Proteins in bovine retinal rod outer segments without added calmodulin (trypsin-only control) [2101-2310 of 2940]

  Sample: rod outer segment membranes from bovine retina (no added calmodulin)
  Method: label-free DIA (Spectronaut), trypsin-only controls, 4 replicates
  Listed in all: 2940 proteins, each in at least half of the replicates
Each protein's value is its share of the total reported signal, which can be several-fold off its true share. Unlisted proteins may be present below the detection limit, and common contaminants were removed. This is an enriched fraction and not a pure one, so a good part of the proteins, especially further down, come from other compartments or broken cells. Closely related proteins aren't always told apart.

DCTN3 (Dynactin subunit 3): 24 ppm; PLA2G7 (Platelet-activating factor acetylhydrolase): 24 ppm; ALG2 (Alpha-1,3/1,6-mannosyltransferase ALG2): 24 ppm; DKK3 (Dickkopf-related protein 3): 24 ppm; MMUT (Methylmalonyl-CoA mutase, mitochondrial): 24 ppm; HDGFL3 (HDGF like 3): 24 ppm; NLGN3 (Neuroligin 3): 24 ppm; CAD (Multifunctional protein CAD): 24 ppm; VPS36 (Vacuolar protein-sorting-associated protein 36): 24 ppm; IKBIP (Inhibitor of nuclear factor kappa-B kinase-interacting protein): 24 ppm; SCG2 (Secretogranin-2): 24 ppm; RFFL (RING-type E3 ubiquitin transferase): 23 ppm; LRAT (Lecithin retinol acyltransferase): 23 ppm; FGB (Fibrinogen beta chain): 23 ppm; PITPNM1 (Phosphatidylinositol transfer protein membrane associated 1): 23 ppm; BNIP1 (BCL2 interacting protein 1): 23 ppm; PNPLA8 (Calcium-independent phospholipase A2-gamma): 23 ppm; ACSL4 (long-chain-fatty-acid--CoA ligase): 23 ppm; SLC26A6 (Solute carrier family 26 member 6): 23 ppm; ACTR1B (Beta-centractin): 23 ppm; ABCE1 (ATP-binding cassette sub-family E member 1): 23 ppm; WDR19 (WD repeat-containing protein 19): 23 ppm; NUDC (Nuclear migration protein nudC): 23 ppm; SSR3 (Translocon-associated protein subunit gamma): 23 ppm; SEC14L2 (SEC14-like protein 2): 23 ppm; CIAPIN1 (Anamorsin): 23 ppm; EIF4B (Eukaryotic translation initiation factor 4B): 23 ppm; LETM1 (Mitochondrial proton/calcium exchanger protein): 23 ppm; TPD52L2 (TPD52 like 2): 23 ppm.
INSR (Tyrosine-protein kinase receptor): 23 ppm; NHERF2 (Na(+)/H(+) exchange regulatory cofactor NHE-RF): 23 ppm; PRXL2B (Prostamide/prostaglandin F synthase): 23 ppm; CDK5 (Cyclin-dependent kinase 5): 23 ppm; CLCN7 (H(+)/Cl(-) exchange transporter 7): 23 ppm; AIFM3 (Apoptosis-inducing factor 3): 23 ppm; HK2 (Hexokinase-2): 23 ppm; ACE (Angiotensin-converting enzyme): 23 ppm; GSTA4 (Glutathione S-transferase A4): 23 ppm; NUCB2 (Nucleobindin 2): 23 ppm; IARS2 (Isoleucine--tRNA ligase, mitochondrial): 23 ppm; HNRNPA0 (Heterogeneous nuclear ribonucleoprotein A0): 23 ppm; GMFB (Glia maturation factor beta): 23 ppm; LPCAT4 (Lysophosphatidylcholine acyltransferase 4): 23 ppm; BCAP29 (B-cell receptor-associated protein 29): 23 ppm; STRAP (Serine-threonine kinase receptor-associated protein): 23 ppm; NDUFA11 (NADH dehydrogenase [ubiquinone] 1 alpha subcomplex subunit 11): 23 ppm; GABARAP (Gamma-aminobutyric acid receptor-associated protein): 23 ppm; ENPP4 (Bis(5'-adenosyl)-triphosphatase ENPP4): 22 ppm; ALG11 (GDP-Man:Man(3)GlcNAc(2)-PP-Dol alpha-1,2-mannosyltransferase): 22 ppm; WASHC2A (WASH complex subunit 2A): 22 ppm; PFAS (Phosphoribosylformylglycinamidine synthase): 22 ppm; DNAJC3 (DnaJ homolog subfamily C member 3): 22 ppm; PTPMT1 (Phosphatidylglycerophosphatase and protein-tyrosine phosphatase 1): 22 ppm; NUDT3 (Diphosphoinositol polyphosphate phosphohydrolase 1): 22 ppm; TSPAN9 (Tetraspanin): 22 ppm; SRSF2 (Serine/arginine-rich splicing factor 2): 22 ppm; DIABLO (Diablo IAP-binding mitochondrial protein): 22 ppm; GABRB3 (Gamma-aminobutyric acid type A receptor subunit beta3): 22 ppm.
HGS (Hepatocyte growth factor-regulated tyrosine kinase substrate): 22 ppm; BZW2 (eIF5-mimic protein 1): 22 ppm; MYO1B (Unconventional myosin-Ib): 22 ppm; VPS9D1 (VPS9 domain containing 1): 22 ppm; CLSTN1 (Calsyntenin 1): 22 ppm; DTD1 (D-aminoacyl-tRNA deacylase 1): 22 ppm; MIA2 (Melanoma inhibitory activity protein 2): 22 ppm; PDK1 (Protein-serine/threonine kinase): 22 ppm; SCN4B (Sodium channel regulatory subunit beta-4): 22 ppm; DAAM1 (Dishevelled associated activator of morphosis 1): 22 ppm; RPL37A (Large ribosomal subunit protein eL43): 22 ppm; OTUB1 (Ubiquitin thioesterase): 22 ppm; PMP2 (Myelin P2 protein): 22 ppm; CLASP1 (CLIP-associating protein 1): 22 ppm; ABHD10 (Palmitoyl-protein thioesterase ABHD10, mitochondrial): 22 ppm; CPLX2 (Complexin-2): 22 ppm; TXNDC15 (Thioredoxin domain containing 15): 22 ppm; COPS5 (COP9 signalosome complex subunit 5): 22 ppm; EPRS1 (Bifunctional glutamate/proline--tRNA ligase): 22 ppm; A0A3Q1N924: 22 ppm; RPS24 (Small ribosomal subunit protein eS24): 22 ppm; VAMP7 (Vesicle-associated membrane protein 7): 22 ppm; ENTPD2 (apyrase): 22 ppm; STAM (Signal transducing adaptor molecule): 22 ppm; RNF126 (E3 ubiquitin-protein ligase RNF126): 21 ppm; MGRN1 (E3 ubiquitin-protein ligase): 21 ppm; SERBP1 (SERPINE1 mRNA binding protein 1): 21 ppm; IPO7 (Importin 7): 21 ppm; SNU13 (NHP2-like protein 1): 21 ppm.
DHRS13 (Dehydrogenase/reductase SDR family member 13): 21 ppm; RPS29 (Small ribosomal subunit protein uS14): 21 ppm; KIF5B (Kinesin-like protein): 21 ppm; GABRB2 (Gamma-aminobutyric acid receptor subunit beta-2): 21 ppm; EFR3B (Protein EFR3 homolog B): 21 ppm; PALS1 (Protein PALS1): 21 ppm; P4HTM (Transmembrane prolyl 4-hydroxylase): 21 ppm; PSPC1 (Paraspeckle component 1): 21 ppm; NSDHL (Sterol-4-alpha-carboxylate 3-dehydrogenase, decarboxylating): 21 ppm; SGCD (Sarcoglycan delta): 21 ppm; VPS29 (Vacuolar protein sorting-associated protein 29): 21 ppm; TP53I11 (Tumor protein p53-inducible protein 11): 21 ppm; SYT2 (Synaptotagmin): 21 ppm; PSME2 (Proteasome activator complex subunit 2): 21 ppm; FHL1 (Four and a half LIM domains 1): 21 ppm; MYO18A (Unconventional myosin-XVIIIa): 21 ppm; GOLGA5 (Golgin subfamily A member 5): 21 ppm; TMPPE (Transmembrane protein with metallophosphoesterase domain): 21 ppm; VAMP8 (Vesicle-associated membrane protein 8): 21 ppm; DERA (Deoxyribose-phosphate aldolase): 21 ppm; PSMC4 (26S proteasome regulatory subunit 6B): 21 ppm; GALNT2 (Polypeptide N-acetylgalactosaminyltransferase): 21 ppm; EIF3L (Eukaryotic translation initiation factor 3 subunit L): 21 ppm; PPM1H (Protein phosphatase, Mg2+/Mn2+ dependent 1H): 21 ppm; SLC25A20 (Mitochondrial carnitine/acylcarnitine carrier protein): 21 ppm; ESYT2 (Extended synaptotagmin-2): 21 ppm; ACOT9 (Acyl-coenzyme A thioesterase 9, mitochondrial): 21 ppm; INPP1 (Inositol polyphosphate 1-phosphatase): 21 ppm; PPP1R9B (Protein phosphatase 1 regulatory subunit 9B): 21 ppm.
SCN2B (Sodium channel regulatory subunit beta-2): 21 ppm; EXOC4 (Exocyst complex component Sec8): 21 ppm; DMWD (DM1 locus, WD repeat containing): 21 ppm; PPM1A (Protein phosphatase 1A): 21 ppm; CPD (Carboxypeptidase D): 21 ppm; FDPS (Farnesyl pyrophosphate synthase): 21 ppm; CSE1L (Exportin-2): 21 ppm; AK3 (GTP:AMP phosphotransferase AK3, mitochondrial): 21 ppm; YIPF5 (Protein YIPF5): 21 ppm; EIF3A (Eukaryotic translation initiation factor 3 subunit A): 21 ppm; SCN1B (Sodium channel regulatory subunit beta-1): 21 ppm; MAT2B (Methionine adenosyltransferase 2 subunit beta): 21 ppm; PPME1 (Protein phosphatase methylesterase 1): 21 ppm; SELENOF (Selenoprotein F): 20 ppm; PSMB5 (Proteasome subunit beta type-5): 20 ppm; SFRP2 (Secreted frizzled-related protein 2): 20 ppm; PEF1 (Peflin): 20 ppm; KIAA1217 (KIAA1217): 20 ppm; GDPD5 (GDPD5 protein): 20 ppm; TBC1D17 (TBC1 domain family member 17): 20 ppm; TTC7B (Tetratricopeptide repeat protein 7B): 20 ppm; MAGED2 (MAGE family member D2): 20 ppm; ATL2 (Atlastin GTPase 2): 20 ppm; ECI2 (Enoyl-CoA delta isomerase 2): 20 ppm; RRAGA (Ras-related GTP-binding protein A): 20 ppm; TCEA1 (Transcription elongation factor A protein 1): 20 ppm; ACSF2 (Medium-chain acyl-CoA ligase ACSF2, mitochondrial): 20 ppm; DST (Dystonin): 20 ppm; EPHB3 (Ephrin type-B receptor 3): 20 ppm.
MPI (Mannose-6-phosphate isomerase): 20 ppm; PDCD5 (Programmed cell death protein 5): 20 ppm; NANS (N-acetylneuraminate-9-phosphate synthase): 20 ppm; IMPDH2 (Inosine-5'-monophosphate dehydrogenase 2): 20 ppm; UBE2M (NEDD8-conjugating enzyme Ubc12): 20 ppm; TXNRD2 (Thioredoxin reductase 2, mitochondrial): 20 ppm; PPP1R7 (Protein phosphatase 1 regulatory subunit 7): 20 ppm; BPGM (Bisphosphoglycerate mutase): 20 ppm; CATHL3/CATHL6/CATHL5 (Cathelicidin-3): 20 ppm; RPS10 (Small ribosomal subunit protein eS10): 20 ppm; DHX9 (ATP-dependent RNA helicase A): 20 ppm; CBARP (CACN subunit beta associated regulatory protein): 20 ppm; PSMD13 (26S proteasome non-ATPase regulatory subunit 13): 20 ppm; TAPT1 (Transmembrane anterior posterior transformation 1): 20 ppm; APOL (MICOS complex subunit MIC27): 20 ppm; GOLIM4 (Golgi integral membrane protein 4): 20 ppm; KIAA0513 (KIAA0513): 20 ppm; NFU1 (NFU1 iron-sulfur cluster scaffold homolog, mitochondrial): 20 ppm; BUB3 (Mitotic checkpoint protein BUB3): 20 ppm; SLC7A14 (Solute carrier family 7 member 14): 20 ppm; UBE2D2 (Ubiquitin-conjugating enzyme E2 D2): 20 ppm; MPST (Sulfurtransferase): 20 ppm; SEL1L (Protein sel-1 homolog 1): 20 ppm; A0A3Q1M1K3: 19 ppm; TSN (Translin): 19 ppm; STK39 (non-specific serine/threonine protein kinase): 19 ppm; ABR (Active breakpoint cluster region-related protein): 19 ppm; HCFC1 (Host cell factor 1): 19 ppm; SRP72 (Signal recognition particle subunit SRP72): 19 ppm.
GRIP1 (Glutamate receptor interacting protein 1): 19 ppm; SNRPG (Small nuclear ribonucleoprotein G): 19 ppm; DYSF (Dysferlin): 19 ppm; ERGIC1 (Endoplasmic reticulum-Golgi intermediate compartment protein): 19 ppm; SMIM12 (Small integral membrane protein 12): 19 ppm; BCKDHB (2-oxoisovalerate dehydrogenase subunit beta, mitochondrial): 19 ppm; ALDH18A1 (Delta-1-pyrroline-5-carboxylate synthase): 19 ppm; RIC8A (Chaperone Ric-8A): 19 ppm; AAMDC (Mth938 domain-containing protein): 19 ppm; LMF2 (Lipase maturation factor 2): 19 ppm; ARPC2 (Actin-related protein 2/3 complex subunit 2): 19 ppm; SNRPD2 (Small nuclear ribonucleoprotein Sm D2): 19 ppm; OLFM1 (Olfactomedin 1): 19 ppm; PYCR2 (Pyrroline-5-carboxylate reductase 2): 19 ppm; OSGIN1 (N-terminal EF-hand calcium binding protein 2): 19 ppm; DIP2B (Disco interacting B): 19 ppm; ADD2 (Adducin 2): 19 ppm; MTMR1 (phosphatidylinositol-3,5-bisphosphate 3-phosphatase): 19 ppm; GSK3A ([tau protein] kinase): 19 ppm; FN3KRP (protein-ribulosamine 3-kinase): 19 ppm; RGS20 (Regulator of G-protein signaling 20): 19 ppm; TAPBP (Tapasin): 19 ppm; PGM3 (Phosphoacetylglucosamine mutase): 19 ppm; ITFG1 (Integrin alpha FG-GAP repeat containing 1): 19 ppm; SNX2 (Sorting nexin-2): 19 ppm; F1MKB7: 19 ppm; EIF4G2 (Eukaryotic translation initiation factor 4 gamma 2): 19 ppm; F1MVT7: 19 ppm; DCTN4 (Dynactin subunit 4): 19 ppm.
CRIP1 (Cysteine-rich protein 1): 19 ppm; ANKFY1 (Rabankyrin-5): 19 ppm; DPP10 (Dipeptidyl peptidase like 10): 19 ppm; SPRYD7 (SPRY domain-containing protein 7): 19 ppm; UBQLN1 (Ubiquilin 1): 18 ppm; BCKDK (Branched-chain alpha-ketoacid dehydrogenase kinase): 18 ppm; TUBG1/TUBG2 (Tubulin gamma-1 chain): 18 ppm.